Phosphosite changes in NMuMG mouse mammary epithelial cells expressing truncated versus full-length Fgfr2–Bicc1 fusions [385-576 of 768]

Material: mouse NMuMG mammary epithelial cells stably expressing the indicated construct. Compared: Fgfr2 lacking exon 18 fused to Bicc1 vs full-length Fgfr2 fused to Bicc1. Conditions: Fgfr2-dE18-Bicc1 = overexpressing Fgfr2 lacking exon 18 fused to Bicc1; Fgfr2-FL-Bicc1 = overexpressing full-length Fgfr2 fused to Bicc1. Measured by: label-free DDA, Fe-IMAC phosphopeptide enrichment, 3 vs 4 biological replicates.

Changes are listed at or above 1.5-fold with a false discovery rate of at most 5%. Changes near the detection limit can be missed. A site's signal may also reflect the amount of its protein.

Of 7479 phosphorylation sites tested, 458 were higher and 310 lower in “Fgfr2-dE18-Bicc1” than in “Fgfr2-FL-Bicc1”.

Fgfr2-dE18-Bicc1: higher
gene name	site	accession	fold	consistent replicates
Igf2r	S2476	Q07113	1.9-fold	3/3
Pdlim5	S359	Q8CI51	1.9-fold	2/2
Dync1h1	S4366	Q9JHU4	1.9-fold	3/3
Serbp1	S329	Q9CY58	1.9-fold	3/3
Ncbp1	T21	Q3UYV9	1.9-fold	3/3
Eif4b	S207	Q8BGD9	1.9-fold	3/3
Mast4	S2517	Q811L6	1.9-fold	3/3
Marcksl1	S93	P28667	1.9-fold	3/3
Prune2	S1926	Q52KR3	1.9-fold	3/3
Frmd4a	S666	Q8BIE6	1.9-fold	3/3
Psmd10	Y138	Q9Z2X2	1.9-fold	3/3
Dap	S51	Q91XC8	1.9-fold	3/3
Eif1	Y30	P48024	1.9-fold	3/3
Parp14	S1407	Q2EMV9	1.9-fold	3/3
Ptk2	S910	P34152	1.9-fold	3/3
Fosl1	S16	P48755	1.9-fold	3/3
Cep170	T1012	Q6A065	1.9-fold	3/3
Dock7	S910	Q8R1A4	1.9-fold	3/3
Akt1s1	T247	Q9D1F4	1.9-fold	3/3
Fgd6	S670	Q69ZL1	1.9-fold	3/3
Rab8a	T72	P55258	1.9-fold	3/3
Slc9a1	T755	Q61165	1.9-fold	3/3
Cdc42bpb	S1695	Q7TT50	1.9-fold	3/3
Peak1	S1239	Q69Z38	1.9-fold	3/3
Hectd1	S1538	Q69ZR2	1.9-fold	3/3
Septin9	S30	Q80UG5	1.9-fold	3/3
Sh2d3c	S435	Q9QZS8	1.8-fold	3/3
Cdkn2a	S81	Q64364-2	1.8-fold	2/2
Hspbp1	S349	Q99P31	1.8-fold	3/3
Hmga1	T53	P17095	1.8-fold	3/3
Eif4b	S497	Q8BGD9	1.8-fold	3/3
Marcksl1	S104	P28667	1.8-fold	3/3
Birc6	S584	O88738	1.8-fold	2/2
Bicc1	Y892	Q99MQ1	1.8-fold	3/3
Sh3kbp1	S631	Q8R550	1.8-fold	3/3
Pin4	Y122	Q9CWW6	1.8-fold	3/3
Tcf3	S377	P15806	1.8-fold	3/3
Ddx3x	Y104	Q62167	1.8-fold	3/3
Cttn	Y228	Q60598	1.8-fold	3/3
Igf2r	S2401	Q07113	1.8-fold	3/3
Hectd1	S1576	Q69ZR2	1.8-fold	3/3
Ptpn11	Y62	P35235	1.8-fold	3/3
Bicc1	Y250	Q99MQ1	1.8-fold	3/3
Snd1	Y109	Q78PY7	1.8-fold	3/3
Sh3d19	S388	Q91X43	1.8-fold	2/2
Micall2	S249	Q3TN34	1.8-fold	3/3
Mast4	S1776	Q811L6	1.8-fold	3/3
Rgl1	S520	Q60695	1.8-fold	3/3
Ldlrap1	S14	Q8C142	1.8-fold	3/3
Ptpn12	S396	P35831	1.8-fold	3/3
Pcdh19	S1134	Q80TF3	1.8-fold	3/3
Map2	T1657	P20357	1.8-fold	3/3
Frmd4a	S679	Q8BIE6	1.8-fold	3/3
Pex14	S232	Q9R0A0	1.8-fold	3/3
Macf1	S4458	Q9QXZ0	1.8-fold	3/3
Skt	S1808	A2AQ25	1.8-fold	3/3
Krt19	S35	P19001	1.8-fold	3/3
Peak1	T1141	Q69Z38	1.8-fold	3/3
Dlg5	S1209	E9Q9R9	1.8-fold	3/3
Hmga2	S100	P52927	1.8-fold	3/3
Akap13	T2431	E9Q394	1.8-fold	3/3
Tut4	S176	B2RX14	1.8-fold	3/3
Cap1	S307	P40124	1.8-fold	3/3
Tmem245	S327	B1AZA5	1.8-fold	3/3
Prune2	S2710	Q52KR3	1.8-fold	3/3
Smad3	T8	Q8BUN5	1.8-fold	3/3
H2-K1	S351	P04223-2	1.8-fold	3/3
Ncapd2	S1320	Q8K2Z4	1.8-fold	2/2
Gapdh	T182	P16858	1.8-fold	3/3
Tsc2	S1806	Q61037	1.8-fold	3/3
Map2	S1654	P20357	1.8-fold	3/3
Ctnnd1	Y96	P30999	1.8-fold	3/3
Tpr	S706	F6ZDS4	1.8-fold	2/2
Mast4	S264	Q811L6	1.8-fold	3/3
Dnm1	S822	P39053	1.8-fold	3/3
Sh3pxd2a	S546	O89032	1.7-fold	3/3
Flnc	S2234	Q8VHX6	1.7-fold	3/3
Bag3	S297	Q9JLV1	1.7-fold	3/3
Bet1	S50	O35623	1.7-fold	3/3
Eif4b	T420	Q8BGD9	1.7-fold	3/3
Lima1	S15	Q9ERG0	1.7-fold	3/3
Rai14	S516	Q9EP71	1.7-fold	3/3
Ppp1r12a	T596	Q9DBR7	1.7-fold	3/3
Arhgef12	S341	Q8R4H2	1.7-fold	3/3
Thrap3	S860	Q569Z6	1.7-fold	3/3
Krt8	S43	P11679	1.7-fold	2/2
Ddx24	S170	Q9ESV0	1.7-fold	3/3
Zfp36l2	S416	P23949	1.7-fold	3/3
Strn4	S53	P58404	1.7-fold	2/2
Ldlrap1	S198	Q8C142	1.7-fold	3/3
Dock7	S2119	Q8R1A4	1.7-fold	2/2
Sik3	T221	Q6P4S6	1.7-fold	3/3
Dennd4c	S1321	A6H8H2	1.7-fold	3/3
Ctnnd1	Y904	P30999	1.7-fold	2/2
Ptpn11	Y580	P35235	1.7-fold	3/3
Foxa1	S303	P35582	1.7-fold	3/3

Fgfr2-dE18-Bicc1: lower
gene	site	accession	fold	consistent replicates
Ythdc2	S1236	B2RR83	1.7-fold	3/3
Pacsin3	S354	Q99JB8	1.7-fold	3/3
Cobll1	S300	Q3UMF0	1.7-fold	3/3
Phldb2	S930	Q8K1N2	1.7-fold	3/3
Cgn	S445	P59242	1.7-fold	3/3
Pitpnm3	S907	Q3UHE1	1.7-fold	3/3
Limd1	S659	Q9QXD8	1.7-fold	2/2
Ca13	S5	Q9D6N1	1.7-fold	3/3
Fnbp1l	S501	Q8K012	1.7-fold	3/3
Sult1c2	T4	Q9D939	1.7-fold	3/3
Purb	S113	O35295	1.7-fold	3/3
Brwd1	S1830	Q921C3	1.7-fold	3/3
Lig3	S211	P97386	1.7-fold	2/2
Ano1	S94	Q8BHY3	1.7-fold	2/2
Mprip	S992	P97434	1.7-fold	3/3
Pdlim2	T276	Q8R1G6	1.7-fold	3/3
Filip1l	S919	Q6P6L0	1.7-fold	3/3
Mprip	S976	P97434	1.7-fold	3/3
Ube2o	S510	Q6ZPJ3	1.7-fold	3/3
Stmn1	S63	P54227	1.7-fold	2/2
Erc1	S55	Q99MI1	1.7-fold	3/3
Ywhae	S210	P62259	1.7-fold	3/3
Rfc1	S535	P35601	1.7-fold	3/3
Usp36	S578	B1AQJ2	1.6-fold	3/3
Spidr	S80	Q8BGX7	1.6-fold	3/3
Plch1	S971	Q4KWH5	1.6-fold	3/3
Cdk16	S153	Q04735	1.6-fold	3/3
Ctnnd1	S346	P30999	1.6-fold	3/3
Tns3	S946	Q5SSZ5	1.6-fold	3/3
Rnf168	S111	Q80XJ2	1.6-fold	3/3
Rfc1	S266	P35601	1.6-fold	3/3
Tssc4	T124	Q9JHE7	1.6-fold	3/3
Trpm4	S527	Q7TN37	1.6-fold	3/3
F11r	S288	O88792	1.6-fold	3/3
Aarsd1	S409	Q3THG9	1.6-fold	3/3
Tjp1	S131	P39447	1.6-fold	3/3
Numa1	T1997	E9Q7G0	1.6-fold	3/3
Cobll1	T328	Q3UMF0	1.6-fold	2/2
Eno1	S263	P17182	1.6-fold	3/3
Brca1	S686	P48754	1.6-fold	2/2
Optn	T210	Q8K3K8	1.6-fold	3/3
Lmna	S570	P48678	1.6-fold	3/3
Kiaa1671	S205	Q8BRV5	1.6-fold	3/3
Chtf18	S70	Q8BIW9	1.6-fold	3/3
Cdk18	S66	Q04899	1.6-fold	3/3
Ugdh	T474	O70475	1.6-fold	3/3
Mettl3	S50	Q8C3P7	1.6-fold	3/3
Hsp90ab1	S452	P11499	1.6-fold	3/3
Rfc1	S107	P35601	1.6-fold	3/3
Epb41l4a	S389	P52963	1.6-fold	3/3
Amotl2	S599	Q8K371	1.6-fold	3/3
Osbpl3	S272	Q9DBS9	1.6-fold	3/3
Numa1	S398	E9Q7G0	1.6-fold	3/3
Flcn	S62	Q8QZS3	1.6-fold	3/3
Cdk17	S137	Q8K0D0	1.6-fold	3/3
Mprip	T540	P97434	1.6-fold	3/3
Faf1	S319	P54731	1.6-fold	3/3
Flna	S2128	Q8BTM8	1.6-fold	2/2
Ppfibp1	S753	Q8C8U0	1.6-fold	3/3
Pgm2l1	S175	Q8CAA7	1.6-fold	2/2
Sh3d19	S564	Q91X43	1.6-fold	3/3
Baz1b	S1464	Q9Z277	1.6-fold	3/3
Tmpo	S158	Q61029-3	1.6-fold	3/3
Dda1	S95	Q9D9Z5	1.6-fold	3/3
Psmg1	T55	Q9JK23	1.6-fold	2/2
Arl6ip6	T19	Q8BH07	1.6-fold	3/3
Retreg3	S320	Q9CQV4	1.6-fold	3/3
Recql5	S489 and/or S492	Q8VID5	1.6-fold	2/2
Flnb	S1505	Q80X90	1.6-fold	3/3
Plcd3	S492	Q8K2J0	1.6-fold	3/3
Fbxo38	S599 and/or S601	Q8BMI0	1.6-fold	3/3
Nudt5	S10	Q9JKX6	1.6-fold	3/3
Hnf1b	S49	P27889	1.6-fold	3/3
Erbin	S849	Q80TH2	1.6-fold	3/3
Traf7	S12	Q922B6	1.6-fold	3/3
Phldb2	S46	Q8K1N2	1.6-fold	3/3
Tmpo	T74	Q61029-3	1.6-fold	3/3
Hnf1b	S334	P27889	1.6-fold	3/3
Tfip11	S211	Q9ERA6	1.5-fold	3/3
Eps8l2	S573	Q99K30	1.5-fold	3/3
Snx2	S185	Q9CWK8	1.5-fold	3/3
Wdr62	S33	Q3U3T8	1.5-fold	3/3
Ablim1	S411	Q8K4G5	1.5-fold	3/3
Nfib	S295	P97863	1.5-fold	3/3
Cobll1	S366	Q3UMF0	1.5-fold	2/2
Epb41l2	S666	O70318	1.5-fold	2/2
Ddx46	S804	Q569Z5	1.5-fold	3/3
Slbp	S7	P97440	1.5-fold	3/3
Snap23	S20	O09044	1.5-fold	3/3
Myo18a	S164	Q9JMH9	1.5-fold	3/3
Ppp1r2	S88	Q9DCL8	1.5-fold	3/3
Fyb1	S28	O35601	1.5-fold	2/2
Spart	S126	Q8R1X6	1.5-fold	3/3
Phldb2	S241	Q8K1N2	1.5-fold	3/3
Dck	S11	P43346	1.5-fold	3/3
Myl12b	T19	Q3THE2	1.5-fold	3/3